## Rattus norvegicus Dedicator of cytokinesis 8 (Dock8) [A0A8I6A829]

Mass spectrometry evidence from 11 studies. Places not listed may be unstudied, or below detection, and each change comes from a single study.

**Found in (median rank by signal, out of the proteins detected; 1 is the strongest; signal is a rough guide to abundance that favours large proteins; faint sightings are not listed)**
* thymus — #390 of 3800 (1 study)
* NR8383 cells — #1100 of 6000 (1 study)
* INS-1E cells — #2600 of 10000 (1 study)
* kidney — #2300 of 7600 (2 studies, 1500 to 3100)
* cardiomyocytes — #2900 of 5500 (1 study)
* liver — #3000 of 5200 (2 studies, 1800 to 4200)
* cerebral cortex — #2700 of 3900 (1 study)
* kidney tubules — #3600 of 5900 (1 study)
* glomerulus — #4300 of 6200 (1 study)

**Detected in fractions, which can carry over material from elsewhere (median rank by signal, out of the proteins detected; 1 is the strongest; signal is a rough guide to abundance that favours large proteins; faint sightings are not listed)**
* INS-1E cells, nucleus — #1400 of 9300 (1 study)
* INS-1E cells, membranes — #1400 of 9300 (1 study)

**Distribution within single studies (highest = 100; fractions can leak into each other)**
* fractions of INS-1E cells: nucleus 100, membranes 62, whole 30, cytoplasm 17

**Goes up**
* NHE6 knockout vs wild type — hippocampus of young (1.5-month-old) male rats — 1.5-fold (n=7)
* NHE6 knockout vs wild type — hippocampus of 8.5-month-old male rats — 1.5-fold (n=7)

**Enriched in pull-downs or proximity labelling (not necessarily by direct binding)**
* vinculin pull-down vs IgG control — immunoprecipitates from cultured rat cardiomyocytes — quantified only in Vinculin IP (n=3)

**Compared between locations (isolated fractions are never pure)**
* cytoplasm vs total lysate — Rattus norvegicus INS-1E cells — 2.5-fold lower (n=3)
* membrane fraction vs total lysate — Rattus norvegicus INS-1E cells — 1.7-fold higher (n=3)
* nucleus vs total lysate — Rattus norvegicus INS-1E cells — 3-fold higher (n=3)